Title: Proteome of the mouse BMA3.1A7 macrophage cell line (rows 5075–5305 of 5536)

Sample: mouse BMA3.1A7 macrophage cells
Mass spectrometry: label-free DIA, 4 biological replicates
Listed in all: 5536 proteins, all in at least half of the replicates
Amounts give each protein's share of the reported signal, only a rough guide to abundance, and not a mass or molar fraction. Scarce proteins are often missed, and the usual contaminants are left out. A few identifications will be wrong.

5075. Ribitol 5-phosphate transferase FKRP (Fkrp); 2 ppm, detected in 3 of 4
5076. Calpain-7 (Capn7); 2 ppm, detected in 2 of 4
5077. Ubiquitin-associated domain-containing protein 1 (Ubac1); 2 ppm, detected in 3 of 4
5078. Ankyrin repeat and SOCS box protein 3 (Asb3); 2 ppm, detected in 3 of 4
5079. Methyl-CpG-binding protein 2 (Mecp2); 2 ppm, detected in 3 of 4
5080. AF4/FMR2 family member 4 (Aff4); 2 ppm, detected in 3 of 4
5081. Centromere-associated protein E (Cenpe); 2 ppm, detected in 2 of 4
5082. RING finger protein 214 (Rnf214); 2 ppm
5083. Phosphatidylinositol 4-phosphate 5-kinase type-1 gamma (Pip5k1c); 2 ppm
5084. Mitochondrial coenzyme A diphosphatase NUDT8 (Nudt8); 2 ppm
5085. BCLAF1 and THRAP3 family member 3 (Bclaf3); 2 ppm, detected in 3 of 4
5086. Mitochondrial transcription rescue factor 1 (Mtres1); 2 ppm
5087. N-alpha-acetyltransferase 38, NatC auxiliary subunit (Naa38); 2 ppm, detected in 3 of 4
5088. FAST kinase domain-containing protein 5, mitochondrial (Fastkd5); 2 ppm, detected in 3 of 4
5089. Kinesin-like protein KIF21B (Kif21b); 2 ppm
5090. Patatin-like phospholipase domain-containing protein 7 (Pnpla7); 2 ppm, detected in 3 of 4
5091. EEF1A lysine methyltransferase 2 (Eef1akmt2); 2 ppm, detected in 3 of 4
5092. NADH dehydrogenase [ubiquinone] 1 alpha subcomplex subunit 11 (Ndufa11); 2 ppm, detected in 3 of 4
5093. Calcium uptake protein 1, mitochondrial (Micu1); 2 ppm
5094. Unconventional myosin-X (Myo10); 2 ppm, detected in 3 of 4
5095. Cytochrome c oxidase subunit 7A2-like, mitochondrial (Cox7a2l); 1.9 ppm, detected in 3 of 4
5096. DNA-dependent protein kinase catalytic subunit (Prkdc); 1.9 ppm
5097. Ras-related protein Rab-27A (Rab27a); 1.9 ppm, detected in 2 of 4
5098. Mediator of RNA polymerase II transcription subunit 31 (Med31); 1.9 ppm
5099. Nectin-2 (Nectin2); 1.9 ppm, detected in 3 of 4
5100. E3 ubiquitin-protein ligase TRIM65 (Trim65); 1.9 ppm
5101. Zinc finger protein Pegasus (Ikzf5); 1.9 ppm, detected in 3 of 4
5102. ATP-dependent DNA helicase Q5 (Recql5); 1.9 ppm, detected in 2 of 4
5103. Steroid hormone receptor ERR1 (Esrra); 1.9 ppm, detected in 3 of 4
5104. Chromobox protein homolog 2 (Cbx2); 1.9 ppm
5105. FIGNL1-interacting regulator of recombination and mitosis (Firrm); 1.9 ppm, detected in 2 of 4
5106. WD repeat-containing protein 47 (Wdr47); 1.9 ppm
5107. Integrator complex assembly factor WDR73 (Wdr73); 1.9 ppm, detected in 3 of 4
5108. G patch domain-containing protein 1 (Gpatch1); 1.9 ppm
5109. Proton-coupled zinc antiporter SLC30A5 (Slc30a5); 1.9 ppm, detected in 3 of 4
5110. Ras-related GTP-binding protein A (Rraga); 1.9 ppm
5111. Diacylglycerol kinase delta (Dgkd); 1.9 ppm, detected in 3 of 4
5112. Actin nucleation-promoting factor WASL (Wasl); 1.9 ppm, detected in 2 of 4
5113. Peroxisomal biogenesis factor 3 (Pex3); 1.9 ppm, detected in 2 of 4
5114. Nonsense-mediated mRNA decay factor SMG5 (Smg5); 1.9 ppm, detected in 2 of 4
5115. Lysine-specific demethylase PHF2 (Phf2); 1.9 ppm, detected in 3 of 4
5116. Nuclear distribution protein nudE homolog 1 (Nde1); 1.9 ppm, detected in 3 of 4
5117. Glutaredoxin-2, mitochondrial (Glrx2); 1.9 ppm, detected in 2 of 4
5118. Very long chain fatty acid elongase 1 (Elovl1); 1.8 ppm, detected in 3 of 4
5119. Protein kinase C iota type (Prkci); 1.8 ppm, detected in 2 of 4
5120. Protein disulfide isomerase Creld1 (Creld1); 1.8 ppm
5121. Apoptosis-stimulating of p53 protein 1 (Ppp1r13b); 1.8 ppm, detected in 3 of 4
5122. Kinetochore-associated protein NSL1 homolog (Nsl1); 1.8 ppm, detected in 3 of 4
5123. Ubiquitin carboxyl-terminal hydrolase BAP1 (Bap1); 1.8 ppm, detected in 3 of 4
5124. Vacuolar protein sorting-associated protein 37B (Vps37b); 1.8 ppm
5125. Myosin phosphatase Rho-interacting protein (Mprip); 1.8 ppm, detected in 3 of 4
5126. Ras-related protein R-Ras (Rras); 1.8 ppm, detected in 3 of 4
5127. Thiosulfate sulfurtransferase/rhodanese-like domain-containing protein 3 (Tstd3); 1.8 ppm, detected in 2 of 4
5128. Arrestin domain-containing protein 1 (Arrdc1); 1.8 ppm, detected in 2 of 4
5129. KIF-binding protein (Kifbp); 1.8 ppm
5130. Telomerase Cajal body protein 1 (Wrap53); 1.8 ppm, detected in 3 of 4
5131. Uncharacterized protein C15orf39 homolog (Q3TEI4); 1.8 ppm, detected in 2 of 4
5132. Rho-related GTP-binding protein RhoB (Rhob); 1.8 ppm, detected in 2 of 4
5133. U6 snRNA phosphodiesterase 1 (Usb1); 1.8 ppm, detected in 3 of 4
5134. Breast cancer type 1 susceptibility protein homolog (Brca1); 1.8 ppm, detected in 2 of 4
5135. Zinc finger MIZ domain-containing protein 1 (Zmiz1); 1.8 ppm, detected in 3 of 4
5136. G-protein-signaling modulator 1 (Gpsm1); 1.8 ppm, detected in 3 of 4
5137. Lysine-specific histone demethylase 1B (Kdm1b); 1.7 ppm, detected in 2 of 4
5138. Protein lin-37 homolog (Lin37); 1.7 ppm, detected in 2 of 4
5139. Caspase-2 (Casp2); 1.7 ppm, detected in 3 of 4
5140. Mannose-6-phosphate isomerase (Mpi); 1.7 ppm, detected in 3 of 4
5141. Elongator complex protein 6 (Elp6); 1.7 ppm, detected in 2 of 4
5142. Mitochondrial outer membrane protein SLC25A46 (Slc25a46); 1.7 ppm, detected in 3 of 4
5143. INO80 complex subunit D (Ino80d); 1.7 ppm, detected in 3 of 4
5144. Heat shock 70 kDa protein 1B (Hspa1b/Hspa1a); 1.7 ppm, detected in 2 of 4
5145. Phosphatidylinositol-3,5-bisphosphate 3-phosphatase MTMR14 (Mtmr14); 1.7 ppm, detected in 2 of 4
5146. Protein TASOR (Tasor); 1.7 ppm, detected in 2 of 4
5147. rRNA N(6)-adenosine-methyltransferase ZCCHC4 (Zcchc4); 1.7 ppm
5148. BTB/POZ domain-containing protein 9 (Btbd9); 1.7 ppm, detected in 3 of 4
5149. FK506-binding protein-like (Fkbpl); 1.7 ppm, detected in 3 of 4
5150. Galectin-9 (Lgals9); 1.7 ppm
5151. Anaphase-promoting complex subunit 10 (Anapc10); 1.7 ppm, detected in 3 of 4
5152. Centrosomal protein of 78 kDa (Cep78); 1.7 ppm, detected in 2 of 4
5153. Biogenesis of lysosome-related organelles complex 1 subunit 1 (Bloc1s1); 1.7 ppm, detected in 3 of 4
5154. E3 ubiquitin-protein ligase RING1 (Ring1); 1.7 ppm, detected in 3 of 4
5155. E3 ubiquitin-protein ligase RMND5A (Rmnd5a); 1.7 ppm, detected in 3 of 4
5156. Protein CLN8 (Cln8); 1.7 ppm, detected in 3 of 4
5157. MLX-interacting protein (Mlxip); 1.7 ppm, detected in 2 of 4
5158. Metal transporter CNNM4 (Cnnm4); 1.7 ppm
5159. NEDD4-binding protein 2-like 1 (N4bp2l1); 1.6 ppm, detected in 3 of 4
5160. SKA complex subunit 3 (Ska3); 1.6 ppm, detected in 2 of 4
5161. WD repeat domain phosphoinositide-interacting protein 4 (Wdr45); 1.6 ppm, detected in 2 of 4
5162. Non-structural maintenance of chromosomes element 1 homolog (Nsmce1); 1.6 ppm, detected in 3 of 4
5163. Tripartite motif-containing protein 14 (Trim14); 1.6 ppm, detected in 2 of 4
5164. Ral GTPase-activating protein subunit alpha-2 (Ralgapa2); 1.6 ppm, detected in 3 of 4
5165. Mannosyl-oligosaccharide 1,2-alpha-mannosidase IA (Man1a1); 1.6 ppm
5166. Transcription initiation factor TFIID subunit 7 (Taf7); 1.6 ppm, detected in 2 of 4
5167. RecQ-like DNA helicase BLM (Blm); 1.6 ppm, detected in 3 of 4
5168. AP-5 complex subunit zeta-1 (Ap5z1); 1.6 ppm
5169. Ubiquitin-conjugating enzyme E2 R1 (Cdc34); 1.6 ppm, detected in 2 of 4
5170. Ankyrin repeat domain-containing protein 13A (Ankrd13a); 1.6 ppm
5171. Proton-coupled zinc antiporter SLC30A9, mitochondrial (Slc30a9); 1.6 ppm, detected in 3 of 4
5172. Polyprenal reductase (Srd5a3); 1.6 ppm, detected in 2 of 4
5173. Protein aurora borealis (Bora); 1.6 ppm, detected in 3 of 4
5174. Regulatory factor X-associated protein (Rfxap); 1.6 ppm, detected in 3 of 4
5175. Exocyst complex component 6B (Exoc6b); 1.6 ppm
5176. tRNA-splicing endonuclease subunit Sen2 (Tsen2); 1.6 ppm, detected in 3 of 4
5177. Phosphatidylinositol-3,5-bisphosphate 3-phosphatase MTMR3 (Mtmr3); 1.6 ppm, detected in 2 of 4
5178. Lysophosphatidic acid receptor 2 (Lpar2); 1.6 ppm
5179. Eukaryotic elongation factor 2 kinase (Eef2k); 1.6 ppm, detected in 2 of 4
5180. Transcription initiation factor TFIID subunit 5 (Taf5); 1.6 ppm, detected in 2 of 4
5181. tRNA (carboxymethyluridine(34)-5-O)-methyltransferase ALKBH8 (Alkbh8); 1.5 ppm, detected in 3 of 4
5182. Transmembrane protein 9B (Tmem9b); 1.5 ppm, detected in 2 of 4
5183. eIF-2-alpha kinase GCN2 (Eif2ak4); 1.5 ppm, detected in 3 of 4
5184. Retinol dehydrogenase 14 (Rdh14); 1.5 ppm, detected in 2 of 4
5185. Beta-arrestin-1 (Arrb1); 1.5 ppm, detected in 2 of 4
5186. Probable fibrosin-1 (Fbrs); 1.5 ppm
5187. Twisted gastrulation protein homolog 1 (Twsg1); 1.5 ppm, detected in 2 of 4
5188. Pituitary tumor-transforming gene 1 protein-interacting protein (Pttg1ip); 1.5 ppm, detected in 3 of 4
5189. Uncharacterized protein C1orf21 homolog (Q8K207); 1.5 ppm, detected in 3 of 4
5190. MAX gene-associated protein (Mga); 1.5 ppm
5191. Misshapen-like kinase 1 (Mink1); 1.5 ppm, detected in 3 of 4
5192. m7GpppN-mRNA hydrolase (Dcp2); 1.5 ppm, detected in 2 of 4
5193. Peroxisome biogenesis factor 10 (Pex10); 1.5 ppm, detected in 2 of 4
5194. Kelch-like protein 20 (Klhl20); 1.5 ppm, detected in 2 of 4
5195. NHL repeat-containing protein 3 (Nhlrc3); 1.5 ppm, detected in 3 of 4
5196. Ankyrin repeat domain-containing protein 27 (Ankrd27); 1.5 ppm, detected in 3 of 4
5197. Cysteine protease ATG4B (Atg4b); 1.5 ppm
5198. Nesprin-1 (Syne1); 1.5 ppm, detected in 2 of 4
5199. Outer dense fiber protein 2 (Odf2); 1.5 ppm, detected in 3 of 4
5200. Transducin-like enhancer protein 4 (Tle4); 1.5 ppm, detected in 2 of 4
5201. Frizzled-7 (Fzd7); 1.5 ppm, detected in 2 of 4
5202. Protein FAM234A (Fam234a); 1.4 ppm, detected in 2 of 4
5203. Cytokine receptor common subunit gamma (Il2rg); 1.4 ppm
5204. Protein lin-9 homolog (Lin9); 1.4 ppm, detected in 3 of 4
5205. Acetyl-coenzyme A transporter 1 (Slc33a1); 1.4 ppm, detected in 2 of 4
5206. Golgin subfamily A member 1 (Golga1); 1.4 ppm, detected in 2 of 4
5207. Alpha-1,3/1,6-mannosyltransferase ALG2 (Alg2); 1.4 ppm, detected in 2 of 4
5208. Kelch-like protein 7 (Klhl7); 1.4 ppm, detected in 2 of 4
5209. Ataxin-1-like (Atxn1l); 1.4 ppm
5210. RE1-silencing transcription factor (Rest); 1.4 ppm, detected in 3 of 4
5211. Dynactin subunit 5 (Dctn5); 1.4 ppm
5212. Vesicle transport protein SFT2C (Sft2d3); 1.4 ppm, detected in 2 of 4
5213. Xylulose kinase (Xylb); 1.4 ppm, detected in 2 of 4
5214. 3',5'-cyclic-AMP phosphodiesterase 4D (Pde4d); 1.4 ppm
5215. Ubiquitin carboxyl-terminal hydrolase 38 (Usp38); 1.4 ppm, detected in 2 of 4
5216. Male-specific lethal 1 homolog (Msl1); 1.4 ppm, detected in 3 of 4
5217. Protein Smaug homolog 2 (Samd4b); 1.4 ppm, detected in 3 of 4
5218. H(+)/Cl(-) exchange transporter 6 (Clcn6); 1.4 ppm
5219. REST corepressor 3 (Rcor3); 1.4 ppm, detected in 2 of 4
5220. Vacuolar fusion protein CCZ1 homolog (Ccz1); 1.4 ppm, detected in 2 of 4
5221. Glucosamine-6-phosphate deaminase 2 (Gnpda2); 1.4 ppm, detected in 2 of 4
5222. Cell division cycle-associated protein 7 (Cdca7); 1.4 ppm, detected in 2 of 4
5223. CCR4-NOT transcription complex subunit 4 (Cnot4); 1.4 ppm, detected in 2 of 4
5224. Protein phosphatase 1H (Ppm1h); 1.4 ppm, detected in 2 of 4
5225. Tectonin beta-propeller repeat-containing protein 1 (Tecpr1); 1.4 ppm, detected in 2 of 4
5226. Cerebral cavernous malformations protein 2 homolog (Ccm2); 1.4 ppm, detected in 3 of 4
5227. Protein C-ets-2 (Ets2); 1.4 ppm, detected in 2 of 4
5228. B-cell scaffold protein with ankyrin repeats (Bank1); 1.4 ppm
5229. Sperm-associated antigen 5 (Spag5); 1.3 ppm, detected in 2 of 4
5230. Zinc transporter ZIP10 (Slc39a10); 1.3 ppm, detected in 3 of 4
5231. DCN1-like protein 2 (Dcun1d2); 1.3 ppm, detected in 2 of 4
5232. Mitochondrial fission regulator 1-like (Mtfr1l); 1.3 ppm, detected in 2 of 4
5233. E3 ubiquitin-protein ligase ARIH2 (Arih2); 1.3 ppm, detected in 3 of 4
5234. Phospholipid transfer protein C2CD2L (C2cd2l); 1.3 ppm, detected in 3 of 4
5235. DNA repair protein RAD51 homolog 1 (Rad51); 1.3 ppm, detected in 2 of 4
5236. Sacsin (Sacs); 1.3 ppm, detected in 2 of 4
5237. Vasculin (Gpbp1); 1.3 ppm, detected in 2 of 4
5238. PAN2-PAN3 deadenylation complex catalytic subunit Pan2 (Pan2); 1.3 ppm, detected in 2 of 4
5239. Protein mono-ADP-ribosyltransferase PARP14 (Parp14); 1.3 ppm
5240. Securin (Pttg1); 1.3 ppm, detected in 2 of 4
5241. ADP-ribosylation factor-like protein 11 (Arl11); 1.3 ppm, detected in 2 of 4
5242. Unconventional myosin-IXa (Myo9a/Myo9b); 1.3 ppm, detected in 2 of 4
5243. Mevalonate kinase (Mvk); 1.3 ppm, detected in 2 of 4
5244. TATA box-binding protein-associated factor RNA polymerase I subunit A (Taf1a); 1.3 ppm
5245. GRB2-associated-binding protein 2 (Gab2); 1.3 ppm, detected in 2 of 4
5246. Sodium-independent sulfate anion transporter (Slc26a11); 1.3 ppm, detected in 2 of 4
5247. Zinc finger protein 64 (Zfp64); 1.3 ppm, detected in 2 of 4
5248. HAUS augmin-like complex subunit 7 (Haus7); 1.3 ppm, detected in 3 of 4
5249. Holliday junction recognition protein (Hjurp); 1.3 ppm, detected in 2 of 4
5250. PHD finger protein 20 (Phf20); 1.3 ppm, detected in 3 of 4
5251. Leucine-rich repeat-containing protein 57 (Lrrc57); 1.3 ppm, detected in 2 of 4
5252. Interferon-activable protein 204 (Ifi204); 1.3 ppm
5253. Pseudouridylate synthase TRUB2, mitochondrial (Trub2); 1.3 ppm, detected in 2 of 4
5254. F-box/LRR-repeat protein 20 (Fbxl20); 1.3 ppm, detected in 3 of 4
5255. Small integral membrane protein 12 (Smim12); 1.3 ppm, detected in 2 of 4
5256. Claspin (Clspn); 1.3 ppm, detected in 2 of 4
5257. Leucine-rich repeat-containing protein 75A (Lrrc75a); 1.3 ppm
5258. Caspase-6 (Casp6); 1.3 ppm, detected in 2 of 4
5259. Stromal interaction molecule 2 (Stim2); 1.3 ppm, detected in 3 of 4
5260. Syntaxin-2 (Stx2); 1.3 ppm, detected in 3 of 4
5261. RNA-binding protein 45 (Rbm45); 1.3 ppm, detected in 2 of 4
5262. Transcription factor Maf (Maf); 1.3 ppm, detected in 3 of 4
5263. Serine/threonine-protein kinase PAK 4 (Pak4); 1.3 ppm, detected in 3 of 4
5264. Rap guanine nucleotide exchange factor 2 (Rapgef2); 1.3 ppm, detected in 3 of 4
5265. FERM, ARHGEF and pleckstrin domain-containing protein 2 (Farp2); 1.3 ppm, detected in 2 of 4
5266. Transmembrane protein 161A (Tmem161a); 1.3 ppm, detected in 2 of 4
5267. G patch domain-containing protein 11 (Gpatch11); 1.3 ppm, detected in 2 of 4
5268. Putative GTP-binding protein 6 (Gtpbp6); 1.2 ppm
5269. Polypeptide N-acetylgalactosaminyltransferase 3 (Galnt3); 1.2 ppm, detected in 3 of 4
5270. Ubiquitin-like protein ISG15 (Isg15); 1.2 ppm, detected in 2 of 4
5271. StAR-related lipid transfer protein 5 (Stard5); 1.2 ppm, detected in 3 of 4
5272. Calmodulin-regulated spectrin-associated protein 1 (Camsap1); 1.2 ppm
5273. Transcription factor SPT20 homolog (Supt20h); 1.2 ppm, detected in 3 of 4
5274. WD repeat-containing protein 54 (Wdr54); 1.2 ppm
5275. BPTF-associated chromatin complex component 1 (Bacc1); 1.2 ppm, detected in 2 of 4
5276. MAP/microtubule affinity-regulating kinase 3 (Mark3); 1.2 ppm, detected in 3 of 4
5277. Polyamine deacetylase HDAC10 (Hdac10); 1.2 ppm, detected in 2 of 4
5278. Secernin-2 (Scrn2); 1.2 ppm
5279. Ras-related protein Rab-20 (Rab20); 1.2 ppm, detected in 2 of 4
5280. Thioredoxin domain-containing protein 15 (Txndc15); 1.2 ppm, detected in 2 of 4
5281. Hamartin (Tsc1); 1.2 ppm
5282. Cartilage-associated protein (Crtap); 1.2 ppm, detected in 3 of 4
5283. ADP-ribosylation factor-related protein 1 (Arfrp1); 1.2 ppm, detected in 2 of 4
5284. Serine/threonine-protein kinase Nek6 (Nek6); 1.2 ppm, detected in 3 of 4
5285. Spermine oxidase (Smox); 1.2 ppm, detected in 3 of 4
5286. High mobility group nucleosome-binding domain-containing protein 3 (Hmgn3); 1.2 ppm
5287. Protein FAM76A (Fam76a); 1.2 ppm, detected in 2 of 4
5288. Ubiquitin carboxyl-terminal hydrolase MINDY-3 (Mindy3); 1.2 ppm, detected in 3 of 4
5289. 5'-nucleotidase domain-containing protein 1 (Nt5dc1); 1.2 ppm, detected in 2 of 4
5290. Zinc finger CCCH domain-containing protein 10 (Zc3h10); 1.2 ppm, detected in 2 of 4
5291. Sarcolemmal membrane-associated protein (Slmap); 1.2 ppm, detected in 3 of 4
5292. Alpha-1,6-mannosylglycoprotein 6-beta-N-acetylglucosaminyltransferase A (Mgat5); 1.2 ppm, detected in 3 of 4
5293. Bifunctional apoptosis regulator (Bfar); 1.1 ppm, detected in 2 of 4
5294. TERF1-interacting nuclear factor 2 (Tinf2); 1.1 ppm, detected in 2 of 4
5295. Large ribosomal subunit protein mL48 (Mrpl48); 1.1 ppm, detected in 3 of 4
5296. Heme A synthase COX15 (Cox15); 1.1 ppm, detected in 2 of 4
5297. F-BAR and double SH3 domains protein 2 (Fchsd2); 1.1 ppm, detected in 3 of 4
5298. Kinesin-associated protein 3 (Kifap3); 1.1 ppm, detected in 2 of 4
5299. BRCA1-associated RING domain protein 1 (Bard1); 1.1 ppm, detected in 2 of 4
5300. DNA topoisomerase 3-alpha (Top3a); 1.1 ppm, detected in 2 of 4
5301. PHD finger protein 11 (Phf11); 1.1 ppm
5302. Kelch-like protein 42 (Klhl42); 1.1 ppm, detected in 3 of 4
5303. Meiosis regulator and mRNA stability factor 1 (Marf1); 1.1 ppm, detected in 2 of 4
5304. Methylcytosine dioxygenase TET2 (Tet2); 1.1 ppm, detected in 2 of 4
5305. Divergent protein kinase domain 2A (Dipk2a); 1.1 ppm, detected in 2 of 4